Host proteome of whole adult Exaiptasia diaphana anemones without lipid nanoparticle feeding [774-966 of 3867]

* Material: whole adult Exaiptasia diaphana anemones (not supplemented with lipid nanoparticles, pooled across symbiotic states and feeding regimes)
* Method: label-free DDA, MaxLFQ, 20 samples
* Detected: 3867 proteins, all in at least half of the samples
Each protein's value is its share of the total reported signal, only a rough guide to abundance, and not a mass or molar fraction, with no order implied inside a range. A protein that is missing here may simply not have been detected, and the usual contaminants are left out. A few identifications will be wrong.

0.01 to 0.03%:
* KXJ04219.1 (26S proteasome non-ATPase regulatory subunit 14)
* KXJ04240.1 (putative 26S protease regulatory subunit 10B, partial)
* KXJ05169.1 (Tenascin-R, partial)
* KXJ05528.1 (Cytochrome c1, heme protein, mitochondrial)
* KXJ05907.1 (T-complex protein 1 subunit epsilon, partial)
* KXJ05959.1 (Piwi-like protein 1, partial)
* KXJ06023.1 (S-methyl-5'-thioadenosine phosphorylase, partial)
* KXJ06318.1 (hypothetical protein AC249_AIPGENE6502)
* KXJ07197.1 (Asparagine synthetase [glutamine-hydrolyzing], partial)
* KXJ07551.1 (60S ribosomal protein L17)
* KXJ07610.1 (Ras-related protein O-RAL)
* KXJ07614.1 (hypothetical protein AC249_AIPGENE1997)
* KXJ07641.1 (NADH-ubiquinone oxidoreductase 75 kDa subunit, mitochondrial)
* KXJ07707.1 (Guanylate-binding protein 6)
* KXJ08343.1 (Pyruvate dehydrogenase E1 component subunit alpha, somatic form, mitochondrial)
* KXJ08358.1 (Dynein heavy chain, cytoplasmic)
* KXJ08486.1 (Calcium-binding mitochondrial carrier protein Aralar1)
* KXJ08561.1 (Protein E(sev)2B)
* KXJ08810.1 (Hemicentin-2)
* KXJ09222.1 (L-ectoine synthase)
* KXJ09224.1 (putative ubiquitin carboxyl-terminal hydrolase FAF-X)
* KXJ09228.1 (Venom prothrombin activator pseutarin-C non-catalytic subunit)
* KXJ09334.1 (Glutathione S-transferase)
* KXJ09340.1 (Aminopeptidase M1)
* KXJ09352.1 (hypothetical protein AC249_AIPGENE18215)
* KXJ09368.1 (hypothetical protein AC249_AIPGENE23624)
* KXJ09371.1 (Mitogen-activated protein kinase 1)
* KXJ09385.1 (Pyridoxal 5'-phosphate synthase subunit SNZERR)
* KXJ09747.1 (ADP-ribosylation factor-like protein 3)
* KXJ10273.1 (Alpha-L-fucosidase)
* KXJ10443.1 (Tauropine dehydrogenase)
* KXJ10594.1 (Transcription factor HES-1-A)
* KXJ11019.1 (Ankyrin-1)
* KXJ11033.1 (A disintegrin and metalloproteinase with thrombospondin motifs 6)
* KXJ11310.1 (hypothetical protein AC249_AIPGENE15017)
* KXJ11428.1 (Prolyl 3-hydroxylase 2)
* KXJ11689.1 (Collagen alpha-1(XII) chain)
* KXJ11745.1 (Programmed cell death protein 4)
* KXJ11755.1 (N-acetylated-alpha-linked acidic dipeptidase 2)
* KXJ11765.1 (Serine/threonine-protein phosphatase 2A catalytic subunit beta isoform)
* KXJ11767.1 (Guanine nucleotide-binding protein G(I)/G(S)/G(O) subunit gamma-12)
* KXJ11867.1 (Diaminopimelate decarboxylase)
* KXJ12090.1 (Zinc metalloproteinase nas-15)
* KXJ12175.1 (60S ribosomal protein L32)
* KXJ12184.1 (26S protease regulatory subunit 6A)
* KXJ12220.1 (NADH dehydrogenase [ubiquinone] 1 alpha subcomplex subunit 5)
* KXJ12229.1 (Sorting nexin-6)
* KXJ12234.1 (B-cell receptor-associated protein 31)
* KXJ12275.1 (Serine/arginine-rich splicing factor 4)
* KXJ12315.1 (Glutathione S-transferase Mu 3)
* KXJ12328.1 (60S ribosomal protein L15)
* KXJ12504.1 (Succinyl-CoA ligase)
* KXJ12506.1 (Calcium/calmodulin-dependent protein kinase type 1D)
* KXJ12522.1 (Protein lethal(2)essential for life)
* KXJ12545.1 (Protein lethal(2)essential for life)
* KXJ13083.1 (Soma ferritin)
* KXJ13128.1 (Thyroglobulin)
* KXJ13257.1 (DNA-directed RNA polymerase II subunit RPB2)
* KXJ13262.1 (Nematocyte expressed protein 6)
* KXJ13376.1 (2-oxoisovalerate dehydrogenase subunit alpha, mitochondrial)
* KXJ13459.1 (Coatomer subunit beta)
* KXJ13538.1 (Chitinase 3)
* KXJ13620.1 (Folate receptor gamma)
* KXJ13684.1 (hypothetical protein AC249_AIPGENE14284)
* KXJ13708.1 (hypothetical protein AC249_AIPGENE19251)
* KXJ14074.1 (Cytochrome b-c1 complex subunit 7)
* KXJ14267.1 (Adaptin ear-binding coat-associated protein 1)
* KXJ14685.1 (hypothetical protein AC249_AIPGENE4234)
* KXJ15082.1 (Cytoplasmic aconitate hydratase)
* KXJ15458.1 (Phosphoglucomutase-1)
* KXJ15570.1 (Collagen alpha-3(VI) chain)
* KXJ15714.1 (Transmembrane emp24 domain-containing protein 4)
* KXJ15761.1 (hypothetical protein AC249_AIPGENE8653)
* KXJ15773.1 (Protein henna)
* KXJ15808.1 (Mitochondrial carnitine/acylcarnitine carrier protein)
* KXJ15986.1 (Complement component 1 Q subcomponent-binding protein, mitochondrial)
* KXJ16007.1 (Serine/arginine-rich splicing factor 1)
* KXJ16023.1 (Beta-hexosaminidase subunit beta)
* KXJ16028.1 (Beta-hexosaminidase subunit alpha)
* KXJ16077.1 (cAMP-dependent protein kinase catalytic subunit)
* KXJ16164.1 (Mucin-5B)
* KXJ16222.1 (Dolichyl-diphosphooligosaccharide--protein glycosyltransferase subunit 2)
* KXJ17130.1 (Protein hu-li tai shao)
* KXJ17352.1 (Alpha-mannosidase 2)
* KXJ17555.1 (Thiosulfate sulfurtransferase)
* KXJ17735.1 (Protein phosphatase 1B)
* KXJ17775.1 (EH domain-containing protein 1)
* KXJ18567.1 (Glycine--tRNA ligase)
* KXJ18605.1 (Heterogeneous nuclear ribonucleoprotein U-like protein 1)
* KXJ18730.1 (Scavenger receptor cysteine-rich type 1 protein M130)
* KXJ18786.1 (UDP-glucuronosyltransferase 1-2)
* KXJ19031.1 (Proteasome subunit alpha type-1, partial)
* KXJ19155.1 (4-coumarate--CoA ligase 1)
* KXJ19226.1 (Alcohol dehydrogenase)
* KXJ19266.1 (S-methyl-5'-thioadenosine phosphorylase)
* KXJ19414.1 (Vacuolar protein sorting-associated protein 13A)
* KXJ19703.1 (Mechanosensory protein 2)
* KXJ19818.1 (Proteasome subunit beta type-6)
* KXJ19933.1 (hypothetical protein AC249_AIPGENE24847)
* KXJ20039.1 (Glucose-6-phosphate 1-dehydrogenase)
* KXJ20058.1 (Protein DD3-3)
* KXJ20456.1 (Metabotropic glutamate receptor 4)
* KXJ20665.1 (hypothetical protein AC249_AIPGENE23686)
* KXJ20768.1 (Programmed cell death 6-interacting protein)
* KXJ20769.1 (Programmed cell death 6-interacting protein)
* KXJ21147.1 (Collagen alpha-5(VI) chain)
* KXJ21150.1 (SPARC protein)
* KXJ21200.1 (Protein DEK)
* KXJ21317.1 (Dynamin-related protein 1A)
* KXJ21558.1 (Cytochrome c oxidase subunit 6A1, mitochondrial)
* KXJ21658.1 (Proteasome subunit beta type-4)
* KXJ22058.1 (mRNA cap guanine-N7 methyltransferase)
* KXJ22121.1 (Dynein light chain roadblock-type 2)
* KXJ22199.1 (Calponin-1)
* KXJ22334.1 (Legumain)
* KXJ22338.1 (Beta-soluble NSF attachment protein)
* KXJ22373.1 (Sodium/calcium exchanger 1)
* KXJ22426.1 (40S ribosomal protein S23)
* KXJ22447.1 (60S ribosomal protein L9)
* KXJ22613.1 (60S ribosomal protein L36)
* KXJ22702.1
* KXJ22794.1 (Peroxiredoxin-4)
* KXJ23035.1 (Band 7 protein AAEL010189)
* KXJ23068.1 (Prominin-1)
* KXJ23147.1 (Coatomer subunit delta)
* KXJ23436.1 (Beta-hexosaminidase)
* KXJ23483.1 (Alpha-centractin)
* KXJ23646.1 (L-xylulose reductase)
* KXJ23774.1 (Serine/arginine repetitive matrix protein 1)
* KXJ24142.1 (Ubiquitin-fold modifier 1)
* KXJ24289.1 (15-hydroxyprostaglandin dehydrogenase)
* KXJ24381.1 (Microsomal glutathione S-transferase 3)
* KXJ24666.1 (Protein NipSnap-like)
* KXJ24680.1 (Contactin-associated protein-like 2)
* KXJ24693.1 (Stress-induced-phosphoprotein 1)
* KXJ24810.1 (Serine/threonine-protein phosphatase 2A 56 kDa regulatory subunit alpha isoform)
* KXJ24908.1 (putative skeletal organic matrix protein 5)
* KXJ24966.1 (Ras-related protein Rab6)
* KXJ25141.1 (Epididymal secretory protein E1)
* KXJ25152.1 (Soma ferritin)
* KXJ25313.1 (ES1 protein-like, mitochondrial)
* KXJ25319.1 (Serine/arginine-rich splicing factor 12)
* KXJ25325.1 (Serine/arginine-rich splicing factor 12)
* KXJ25376.1 (Protein SSUH2-like)
* KXJ25396.1 (hypothetical protein AC249_AIPGENE6908)
* KXJ25663.1 (Cytochrome P450 3A4)
* KXJ25690.1 (V-type proton ATPase 116 kDa subunit a isoform 1)
* KXJ25697.1 (C-1-tetrahydrofolate synthase, cytoplasmic)
* KXJ25711.1 (Proteasome subunit beta type-3)
* KXJ25738.1 (Serine/threonine-protein phosphatase PP1-beta catalytic subunit)
* KXJ25757.1 (T-complex protein 1 subunit delta)
* KXJ25778.1 (hypothetical protein AC249_AIPGENE2144)
* KXJ25816.1 (Linear gramicidin synthase subunit D)
* KXJ25841.1 (Serine/threonine-protein kinase DCLK2)
* KXJ25922.1 (Stomatin-like protein 2, mitochondrial)
* KXJ25926.1 (Programmed cell death protein 7)
* KXJ26074.1 (Protein transport protein Sec31A)
* KXJ26136.1 (Histone-binding protein RBBP7)
* KXJ26180.1 (Kynurenine formamidase)
* KXJ26312.1 (Proteasome subunit alpha type-4)
* KXJ26362.1 (hypothetical protein AC249_AIPGENE11563)
* KXJ26372.1 (Erlin-2-B)
* KXJ26450.1 (Four and a half LIM domains protein 2)
* KXJ26532.1 (Hsc70-interacting protein)
* KXJ26656.1 (Splicing factor U2AF 65 kDa subunit)
* KXJ26721.1 (hypothetical protein AC249_AIPGENE9314)
* KXJ26889.1 (Vacuolar protein sorting-associated protein 35)
* KXJ27127.1 (hypothetical protein AC249_AIPGENE13658)
* KXJ27200.1 (NADH dehydrogenase [ubiquinone] 1 alpha subcomplex subunit 13)
* KXJ27254.1 (Coatomer subunit epsilon)
* KXJ27284.1 (Dipeptidase 1)
* KXJ27406.1 (Short-chain collagen C4)
* KXJ27555.1 (Microtubule-actin cross-linking factor 1, isoforms 1/2/3/5)
* KXJ27631.1 (Epidermal retinol dehydrogenase 2)
* KXJ27678.1 (Dihydrolipoyllysine-residue acetyltransferase component of pyruvate dehydrogenase complex, mitochondrial)
* KXJ27698.1 (hypothetical protein AC249_AIPGENE16868)
* KXJ27759.1 (FK506-binding protein 2)
* KXJ28014.1 (Titin)
* KXJ28165.1 (60S ribosomal protein L26)
* KXJ28406.1 (Transmembrane 9 superfamily member 3)
* KXJ28418.1 (Fibroblast growth factor receptor 1)
* KXJ28429.1 (Dihydrolipoyl dehydrogenase, mitochondrial)
* KXJ28853.1 (Isocitrate dehydrogenase)
* KXJ29047.1 (Proteasome subunit beta type-2)
* KXJ29225.1 (Glutathione S-transferase U25)
* KXJ29544.1 (Quinone oxidoreductase)
* KXJ29616.1 (Acetylcholinesterase)
* KXJ29622.1 (40S ribosomal protein S5)
* KXJ29696.1 (hypothetical protein AC249_AIPGENE20703)
* KXJ29862.1 (Epididymal secretory protein E1)
* KXJ29907.1 (Toxin AvTX-60A)
* KXJ30061.1 (HEAT repeat-containing protein 5B)
* KXJ30085.1 (hypothetical protein AC249_AIPGENE13098)